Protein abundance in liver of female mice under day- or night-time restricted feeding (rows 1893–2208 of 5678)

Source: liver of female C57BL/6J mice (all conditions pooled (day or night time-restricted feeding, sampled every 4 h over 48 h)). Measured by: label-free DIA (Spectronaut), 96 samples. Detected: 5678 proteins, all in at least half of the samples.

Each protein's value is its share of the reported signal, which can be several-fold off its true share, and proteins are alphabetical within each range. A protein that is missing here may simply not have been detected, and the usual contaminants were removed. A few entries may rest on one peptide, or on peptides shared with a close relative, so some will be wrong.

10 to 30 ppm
Uncharacterized protein (A630010A05Rik) [Q3UT71]; ATP-binding cassette sub-family B member 10, mitochondrial (Abcb10) [Q9JI39]; ATP-binding cassette sub-family F member 2 (Abcf2) [Q99LE6]; Broad substrate specificity ATP-binding cassette transporter ABCG2 (Abcg2) [Q7TMS5]; 2-amino-3-carboxymuconate-6-semialdehyde decarboxylase (Acmsd) [Q8R519]; Tartrate-resistant acid phosphatase type 5 (Acp5) [Q05117]; ADP-dependent glucokinase (Adpgk) [Q8VDL4]; Adenylosuccinate synthetase isozyme 1 (Adss1) [P28650]; Mitochondrial inner membrane m-AAA protease component AFG3L1 (Afg3l1) [Q920A7]; Kynurenine formamidase (Afmid) [Q8K4H1]; Angiotensinogen (Agt) [P11859]; aldose reductase (Akr1b10) [G5E895]; Akr1c20 protein (Akr1c20) [Q8VC77]; AMP deaminase 2 (Ampd2) [Q9DBT5]; Ankyrin-1 (Ank1) [Q02357]; Annexin A2 (Anxa2) [P07356]; AP-3 complex subunit delta-1 (Ap3d1) [O54774]; AP-3 complex subunit mu-1 (Ap3m1) [Q9JKC8]; DNA repair nuclease/redox regulator APEX1 (Apex1) [P28352]; ADP-ribosylation factor 5 (Arf5) [P84084].
Brefeldin A-inhibited guanine nucleotide-exchange protein 2 (Arfgef2) [A2A5R2]; Arfaptin-1 (Arfip1) [G5E8V9]; Rho GTPase-activating protein 1 (Arhgap1) [Q5FWK3]; Rho guanine nucleotide exchange factor 12 (Arhgef12) [Q8R4H2]; ADP-ribosylation factor-like protein 3 (Arl3) [Q9WUL7]; PRA1 family protein 3 (Arl6ip5) [Q8R5J9]; Actin-related protein 2/3 complex subunit 5-like protein (Arpc5l) [Q9D898]; V-type proton ATPase subunit H (Atp6v1h) [Q8BVE3]; Lipid droplet-regulating VLDL assembly factor AUP1 (Aup1) [P70295]; Large proline-rich protein BAG6 (Bag6) [Q9Z1R2]; BAR/IMD domain-containing adapter protein 2 (Baiap2) [Q8BKX1]; B-cell receptor-associated protein 31 (Bcap31) [Q61335]; S-methylmethionine--homocysteine S-methyltransferase BHMT2 (Bhmt2) [Q91WS4]; Dual E2 ubiquitin-conjugating enzyme/E3 ubiquitin-protein ligase BIRC6 (Birc6) [O88738]; Mitotic checkpoint protein BUB3 (Bub3) [Q9WVA3]; Carbonic anhydrase-related protein (Ca8) [P28651]; Caspase-6 (Casp6) [O08738]; Caveolae-associated protein 2 (Cavin2) [Q63918]; Cell division cycle and apoptosis regulator protein 1 (Ccar1) [Q8CH18]; Cell cycle and apoptosis regulator protein 2 (Ccar2) [Q8VDP4].
T-complex protein 1 subunit zeta-2 (Cct6b) [Q61390]; CD2-associated protein (Cd2ap) [Q9JLQ0]; Platelet glycoprotein 4 (Cd36) [Q08857]; Cytidine deaminase (Cda) [P56389]; Protein CDV3 (Cdv3) [Q4VAA2]; Complement factor I (Cfi) [Q61129]; Chromodomain-helicase-DNA-binding protein 1 (Chd1) [P40201]; Chromodomain-helicase-DNA-binding protein 4 (Chd4) [Q6PDQ2]; Charged multivesicular body protein 2a (Chmp2a) [Q9DB34]; Cysteine and histidine-rich domain-containing protein 1 (Chordc1) [Q9D1P4]; CDGSH iron-sulfur domain-containing protein 3, mitochondrial (Cisd3) [B1AR13]; Claudin-3 (Cldn3) [Q9Z0G9]; Clathrin interactor 1 (Clint1) [Q5SUH6]; Calmin (Clmn) [Q8C5W0]; Putative lipid scramblase CLPTM1 (Clptm1) [Q8VBZ3]; Clathrin light chain B (Cltb) [Q6IRU5]; Cytochrome c oxidase assembly factor 3 homolog, mitochondrial (Coa3) [Q9D2R6]; Collagen alpha-1(XVIII) chain (Col18a1) [P39061]; Collagen alpha-1(IV) chain (Col4a1) [P02463]; COP9 signalosome complex subunit 6 (Cops6) [O88545].
Coronin-1C (Coro1c) [Q9WUM4]; Copine-1 (Cpne1) [Q8C166]; Copine-2 (Cpne2) [P59108]; Protein CREG1 (Creg1) [O88668]; Casein kinase I isoform alpha (Csnk1a1) [Q8BK63]; Casein kinase II subunit alpha' (Csnk2a2) [O54833]; Casein kinase II subunit beta (Csnk2b) [P67871]; Cullin-2 (Cul2) [Q9D4H8]; Cullin-4A (Cul4a) [Q3TCH7]; Copper homeostasis protein cutC homolog (Cutc) [Q9D8X1]; Coxsackievirus and adenovirus receptor homolog (Cxadr) [P97792]; Cytochrome P450 20A1 (Cyp20a1) [Q8BKE6]; Cytochrome P450, family 2, subfamily c, polypeptide 68 (Cyp2c68) [K7N6C2]; 24-hydroxycholesterol 7-alpha-hydroxylase (Cyp39a1) [Q9JKJ9]; Cytochrome P450 7A1 (Cyp7a1) [Q64505]; D3Z5I1; Death-associated protein kinase 1 (Dapk1) [Q80YE7]; Drebrin-like protein (Dbnl) [Q62418]; Dynactin subunit 1 (Dctn1) [O08788]; Probable ATP-dependent RNA helicase DDX46 (Ddx46) [Q569Z5].
Density-regulated protein (Denr) [Q9CQJ6]; DEP domain-containing mTOR-interacting protein (Deptor) [Q570Y9]; Derlin-2 (Derl2) [Q8BNI4]; Short-chain dehydrogenase/reductase 3 (Dhrs3) [O88876]; Dehydrogenase/reductase SDR family member 7B (Dhrs7b) [Q99J47]; Protein diaphanous homolog 1 (Diaph1) [O08808]; Dolichol-phosphate mannosyltransferase subunit 1 (Dpm1) [O70152]; Dipeptidyl peptidase 2 (Dpp7) [Q9ET22]; Developmentally-regulated GTP-binding protein 1 (Drg1) [P32233]; Developmentally-regulated GTP-binding protein 2 (Drg2) [Q9QXB9]; Elongation factor-like GTPase 1 (Efl1) [Q8C0D5]; Eukaryotic translation initiation factor 1 (Eif1/Eif1b) [P48024]; Translation initiation factor eIF2B subunit delta (Eif2b4) [Q61749]; Eukaryotic translation initiation factor 3 subunit M (Eif3m) [Q99JX4]; Eukaryotic translation initiation factor 4E (Eif4e) [P63073]; ER membrane protein complex subunit 2 (Emc2) [Q9CRD2]; ER membrane protein complex subunit 3 (Emc3) [Q99KI3]; Endoplasmic reticulum membrane protein complex subunit 7 (Emc7) [Q9EP72]; Band 4.1-like protein 2 (Epb41l2) [O70318]; Ergosterol biosynthetic protein 28 homolog (Erg28) [Q9ERY9].
Endoplasmic reticulum-Golgi intermediate compartment protein 1 (Ergic1) [Q9DC16]; Erlin-2 (Erlin2) [Q8BFZ9]; Extended synaptotagmin-1 (Esyt1) [Q3U7R1]; Extended synaptotagmin-2 (Esyt2) [Q3TZZ7]; RNA-binding protein EWS (Ewsr1) [Q61545]; F6ZGI7; FAS-associated factor 2 (Faf2) [Q3TDN2]; Low affinity immunoglobulin gamma Fc region receptor II (Fcgr2) [P08101]; Mitochondrial fission 1 protein (Fis1) [Q9CQ92]; Peptidyl-prolyl cis-trans isomerase FKBP8 (Fkbp8) [O35465]; Frataxin, mitochondrial (Fxn) [O35943]; Glucose-6-phosphate 1-dehydrogenase X (G6pdx) [Q00612]; Glutamine amidotransferase-like class 1 domain-containing protein 1 (Gatd1) [Q8BFQ8]; Glutamine--fructose-6-phosphate aminotransferase [isomerizing] 1 (Gfpt1) [P47856]; Growth hormone-inducible transmembrane protein (Ghitm) [Q91VC9]; Mannose-1-phosphate guanylyltransferase regulatory subunit alpha (Gmppa) [Q922H4]; Guanine nucleotide-binding protein subunit alpha-11 (Gna11) [P21278]; Guanine nucleotide-binding protein subunit alpha-13 (Gna13) [P27601]; Glucosamine-6-phosphate deaminase 1 (Gnpda1) [O88958]; N-acetylglucosamine-6-sulfatase (Gns) [Q8BFR4].
Phosphatidylinositol-glycan-specific phospholipase D (Gpld1) [Q8R432]; Glutathione peroxidase 3 (Gpx3) [P46412]; Growth factor receptor-bound protein 7 (Grb7) [Q03160]; Gasdermin-A3 (Gsdma3/Gsdma) [Q5Y4Y6]; Gasdermin-D (Gsdmd) [Q9D8T2]; Glutathione S-transferase Mu 5 (Gstm5) [P48774]; Glycogenin-1 (Gyg1) [Q9R062]; Haloacid dehalogenase-like hydrolase domain-containing protein 2 (Hdhd2) [Q3UGR5]; Hexokinase-3 (Hk3) [Q3TRM8]; Porphobilinogen deaminase (Hmbs) [P22907]; High mobility group protein B2 (Hmgb2) [P30681]; High mobility group nucleosome-binding domain-containing protein 5 (Hmgn5) [Q9JL35]; Heme oxygenase 2 (Hmox2) [O70252]; Heterogeneous nuclear ribonucleoprotein A1 (Hnrnpa1) [P49312]; Heterogeneous nuclear ribonucleoprotein L-like (Hnrnpll) [Q921F4]; Heterogeneous nuclear ribonucleoprotein U-like protein 1 (Hnrnpul1) [Q8VDM6]; 3-keto-steroid reductase/17-beta-hydroxysteroid dehydrogenase 7 (Hsd17b7) [O88736]; 3 beta-hydroxysteroid dehydrogenase type 7 (Hsd3b7) [Q9EQC1]; Heat shock 70 kDa protein 13 (Hspa13) [Q8BM72]; Heat shock protein beta-8 (Hspb8) [Q9JK92].
Serine protease HTRA2, mitochondrial (Htra2) [Q9JIY5]; Huntingtin (Htt) [P42859]; Interferon-induced 35 kDa protein homolog (Ifi35) [Q9D8C4]; Immunoglobulin-binding protein 1 (Igbp1) [Q61249]; Interferon inducible GTPase 1C (Iigp1c) [Q3UED7]; Interleukin enhancer-binding factor 2 (Ilf2) [Q9CXY6]; IST1 homolog (Ist1) [Q9CX00]; Inositol 1,4,5-trisphosphate-gated calcium channel ITPR1 (Itpr1) [P11881]; Iodotyrosine deiodinase 1 (Iyd) [Q9DCX8]; BTB/POZ domain-containing protein KCTD12 (Kctd12) [Q6WVG3]; Importin subunit alpha-4 (Kpna3) [O35344]; Importin subunit alpha-7 (Kpna6) [O35345]; Delta(14)-sterol reductase LBR (Lbr) [Q3U9G9]; Lysocardiolipin acyltransferase 1 (Lclat1) [Q3UN02]; U6 snRNA-associated Sm-like protein LSm3 (Lsm3) [P62311]; Lipolysis-stimulated lipoprotein receptor (Lsr) [Q99KG5]; Dolichyl-diphosphooligosaccharide--protein glycosyltransferase subunit MAGT1 (Magt1) [Q9CQY5]; Mitogen-activated protein kinase 1 (Mapk1) [P63085]; Stress-activated protein kinase JNK (Mapk9) [Q5NCK8]; Methionine adenosyltransferase 2 subunit beta (Mat2b) [Q99LB6].
Muscleblind-like 2 isoform 3 (Mbnl2) [D0EX61]; Malonyl-CoA-acyl carrier protein transacylase, mitochondrial (Mcat) [Q8R3F5]; LRP chaperone MESD (Mesd) [Q9ERE7]; Methionine aminopeptidase 1 (Metap1) [Q8BP48]; Methylmalonic aciduria type A homolog, mitochondrial (Mmaa) [Q8C7H1]; Molybdenum cofactor sulfurase (Mocos) [Q14CH1]; Mannose-P-dolichol utilization defect 1 protein (Mpdu1) [Q9R0Q9]; 55 kDa erythrocyte membrane protein (Mpp1) [P70290]; Maestro heat-like repeat-containing protein family member 1 (Mroh1) [E0CZ22]; Large ribosomal subunit protein uL13m (Mrpl13) [Q9D1P0]; Large ribosomal subunit protein uL15m (Mrpl15) [Q9CPR5]; Large ribosomal subunit protein uL23m (Mrpl23) [O35972]; Large ribosomal subunit protein mL38 (Mrpl38) [Q8K2M0]; Large ribosomal subunit protein mL39 (Mrpl39) [Q9JKF7]; Large ribosomal subunit protein uL4m (Mrpl4) [Q9DCU6]; Large ribosomal subunit protein mL50 (Mrpl50) [Q8VDT9]; Small ribosomal subunit protein mS40 (Mrps18b) [Q99N84]; Small ribosomal subunit protein mS23 (Mrps23) [Q8VE22]; Small ribosomal subunit protein mS27 (Mrps27) [Q8BK72]; Small ribosomal subunit protein mS31 (Mrps31) [Q61733].
Small ribosomal subunit protein uS9m (Mrps9) [Q9D7N3]; Ribosome-recycling factor, mitochondrial (Mrrf) [Q9D6S7]; Cytochrome c oxidase subunit 3 (mt-Co3) [P00416]; Metastasis-associated protein MTA2 (Mta2) [Q9R190]; Mitochondrial fission regulator 1-like (Mtfr1l) [Q9CWE0]; Serine/threonine-protein kinase mTOR (Mtor) [Q9JLN9]; Myotrophin (Mtpn) [P62774]; Neutral cholesterol ester hydrolase 1 (Nceh1) [Q8BLF1]; NADH dehydrogenase [ubiquinone] 1 alpha subcomplex assembly factor 2 (Ndufaf2) [Q59J78]; NADH dehydrogenase [ubiquinone] 1 alpha subcomplex assembly factor 4 (Ndufaf4) [Q9D1H6]; Nuclear factor 1 A-type (Nfia) [Q02780]; NIF3-like protein 1 (Nif3l1) [Q9EQ80]; Neurolysin, mitochondrial (Nln) [Q91YP2]; NLR family member X1 (Nlrx1) [Q3TL44]; Nicotinamide N-methyltransferase (Nnmt) [O55239]; Nucleolar and coiled-body phosphoprotein 1 (Nolc1) [E9Q5C9]; NPC intracellular cholesterol transporter 1 (Npc1) [O35604]; NAD(P)H dehydrogenase [quinone] 1 (Nqo1) [Q64669]; RNA cytosine C(5)-methyltransferase NSUN2 (Nsun2) [Q1HFZ0]; U8 snoRNA-decapping enzyme (Nudt16) [Q6P3D0].
Cleavage and polyadenylation specificity factor subunit 5 (Nudt21) [Q9CQF3]; Nucleoporin 205 (Nup205) [A0A0J9YUD5]; Nuclear pore complex protein Nup93 (Nup93) [Q8BJ71]; Nuclear transport factor 2 (Nutf2) [P61971]; OCIA domain-containing protein 1 (Ociad1) [Q9CRD0]; Optic atrophy 3 protein homolog (Opa3) [Q505D7]; Oxysterol-binding protein 1 (Osbp) [Q3B7Z2]; Oxysterol-binding protein-related protein 1 (Osbpl1a) [Q91XL9]; Osteoclast-stimulating factor 1 (Ostf1) [Q62422]; Palladin (Palld) [K0BWC3]; Poly [ADP-ribose] polymerase (Parp1) [Q3TF18]; Protocadherin 1 (Pcdh1) [F7BJK1]; Protein-L-isoaspartate O-methyltransferase domain-containing protein 1 (Pcmtd1) [P59913]; Programmed cell death protein 4 (Pdcd4) [Q61823]; Programmed cell death protein 5 (Pdcd5) [P56812]; Peroxisomal membrane protein PEX16 (Pex16) [Q91XC9]; Peroxisome assembly protein 26 (Pex26) [Q8BGI5]; Peroxisomal ATPase PEX6 (Pex6) [Q99LC9]; Phosphopentomutase (Pgm2) [Q7TSV4]; 14 kDa phosphohistidine phosphatase (Phpt1) [Q9DAK9].
Phosphatidylinositol 4-kinase alpha (Pi4ka) [E9Q3L2]; Plakophilin-2 (Pkp2) [Q9CQ73]; Group XIIB secretory phospholipase A2-like protein (Pla2g12b) [Q99P27]; Putative phospholipase B-like 2 (Plbd2) [Q3TCN2]; Phospholipid phosphatase 3 (Plpp3) [Q99JY8]; Protoporphyrinogen oxidase (Ppox) [P51175]; 5'-AMP-activated protein kinase catalytic subunit alpha-2 (Prkaa2) [Q8BRK8]; cAMP-dependent protein kinase catalytic subunit beta (Prkacb) [P68181]; cAMP-dependent protein kinase type I-alpha regulatory subunit (Prkar1a) [Q9DBC7]; Proteasome subunit beta type-10 (Psmb10) [O35955]; Polypyrimidine tract-binding protein 3 (Ptbp3) [Q8BHD7]; Prostaglandin E synthase 2 (Ptges2) [Q8BWM0]; Serine/threonine-protein phosphatase 2A activator (Ptpa) [P58389]; Receptor-type tyrosine-protein phosphatase delta (Ptprd) [Q64487]; Poly(U)-binding-splicing factor PUF60 (Puf60) [Q3UEB3]; Gag protein (Q6YIY0); UPF0598 protein C8orf82 homolog (Q8VE95); Ras-related protein Rab-10 (Rab10) [P61027]; Ras-related protein Rab-43 (Rab43) [Q8CG50]; Ran GTPase-activating protein 1 (Rangap1) [P46061].
RNA-binding protein 47 (Rbm47) [Q91WT8]; RNA-binding protein with multiple splicing (Rbpms) [Q9WVB0]; Ribonuclease T2-A (Rnaset2a/Rnaset2b) [C0HKG5]; Aminopeptidase RNPEPL1 (Rnpepl1) [G5E872]; NAD(P)H oxidoreductase RTN4IP1, mitochondrial (Rtn4ip1) [Q924D0]; RuvB-like 2 (Ruvbl2) [Q9WTM5]; Scaffold attachment factor B2 (Safb2) [Q80YR5]; SAP domain-containing ribonucleoprotein (Sarnp) [Q9D1J3]; Protein scribble homolog (Scrib) [Q80U72]; Serpin H1 (Serpinh1) [P19324]; Splicing factor 3A subunit 3 (Sf3a3) [Q9D554]; Splicing factor 3B subunit 6 (Sf3b6) [P59708]; Small glutamine-rich tetratricopeptide repeat-containing protein alpha (Sgta) [Q8BJU0]; Monocarboxylate transporter 8 (Slc16a2) [O70324]; Monocarboxylate transporter 2 (Slc16a7) [O70451]; ADP/ATP translocase 1 (Slc25a4) [P48962]; Equilibrative nucleoside transporter 1 (Slc29a1) [Q3TCZ2]; Solute carrier family 22 member 18 (Slc67a1) [Q78KK3]; Stromal membrane-associated protein 2 (Smap2) [Q7TN29]; Structural maintenance of chromosomes protein 1A (Smc1a) [Q9CU62].
Structural maintenance of chromosomes protein 3 (Smc3) [Q9CW03]; Small nuclear ribonucleoprotein Sm D2 (Snrpd2) [P62317]; Beta-2-syntrophin (Sntb2) [Q61235]; Sorting nexin-1 (Snx1) [Q9WV80]; Sorting nexin-9 (Snx9) [Q91VH2]; Signal peptidase complex subunit 3 (Spcs3) [Q6ZWQ7]; Mitochondrial inner membrane m-AAA protease component paraplegin (Spg7) [Q3ULF4]; Sphingosine kinase 2 (Sphk2) [Q9JIA7]; SPRY domain-containing protein 4 (Spryd4) [Q91WK1]; Spectrin beta chain (Sptb) [B2RX08]; Squalene monooxygenase (Sqle) [P52019]; Serine racemase (Srr) [Q9QZX7]; FACT complex subunit SSRP1 (Ssrp1) [Q08943]; Signal transducer and activator of transcription 5A (Stat5a) [P42230]; Stromal interaction molecule 1 (Stim1) [P70302]; ATP-dependent RNA helicase SUPV3L1, mitochondrial (Supv3l1) [Q80YD1]; Translational activator of cytochrome c oxidase 1 (Taco1) [Q8K0Z7]; Serine/threonine-protein kinase TAO3 (Taok3) [Q8BYC6]; Threonine--tRNA ligase, mitochondrial (Tars2) [Q3UQ84]; Transducin beta-like protein 2 (Tbl2) [Q9R099].
Transcription elongation regulator 1 (Tcerg1) [Q8CGF7]; V-type proton ATPase subunit a (Tcirg1) [Q91W06]; Nucleolysin TIAR (Tial1) [Q921W2]; Mitochondrial import inner membrane translocase subunit Tim17-B (Timm17b) [Q9Z0V7]; Transmembrane protein 126A (Tmem126a) [Q9D8Y1]; Dolichyl-diphosphooligosaccharide--protein glycosyltransferase subunit TMEM258 (Tmem258) [P61166]; Sigma intracellular receptor 2 (Tmem97) [Q8VD00]; Thymosin beta-4 (Tmsb4x) [P20065]; Tensin-2 (Tns2) [Q8CGB6]; Mitochondrial import receptor subunit TOM22 homolog (Tomm22) [Q9CPQ3]; Torsin-1A-interacting protein 2 (Tor1aip2) [Q8BYU6]; Tripartite motif-containing protein 14 (Trim14) [Q8BVW3]; E3 ubiquitin/ISG15 ligase TRIM25 (Trim25) [Q61510]; Elongation factor Ts, mitochondrial (Tsfm) [Q9CZR8]; Translocator protein (Tspo) [P50637]; Tubulin--tyrosine ligase-like protein 12 (Ttll12) [Q3UDE2]; Splicing factor U2AF 35 kDa subunit (U2af1) [Q9D883]; SUMO-activating enzyme subunit 2 (Uba2) [Q9Z1F9]; Ubiquitin-like modifier-activating enzyme 6 (Uba6) [Q8C7R4]; NEDD8-conjugating enzyme Ubc12 (Ube2m) [P61082].
Ubiquitin conjugation factor E4 (Ube4a) [G3X9Y5]; Ubiquitin domain-containing protein UBFD1 (Ubfd1) [Q78JW9]; Ubiquilin-2 (Ubqln2) [Q9QZM0]; Nucleolar transcription factor 1 (Ubtf) [P25976]; Ubiquitin carboxyl-terminal hydrolase isozyme L3 (Uchl3) [Q9JKB1]; Ubiquitin carboxyl-terminal hydrolase isozyme L5 (Uchl5) [Q9WUP7]; Ubiquitin carboxyl-terminal hydrolase 24 (Usp24) [B1AY13]; Ubiquitin carboxyl-terminal hydrolase 47 (Usp47) [Q8BY87]; Deubiquitinating protein VCPIP1 (Vcpip1) [A0A0R4J0M9]; Pantetheinase (Vnn1) [Q9Z0K8]; Actin nucleation-promoting factor WASL (Wasl) [Q91YD9]; Tyrosine-protein kinase Yes (Yes1) [Q04736]; YLP motif-containing protein 1 (Ylpm1) [D3YWX2]; ATP-dependent zinc metalloprotease YME1L1 (Yme1l1) [O88967]; CAAX prenyl protease 1 homolog (Zmpste24) [Q80W54]; Zyxin (Zyx) [Q62523].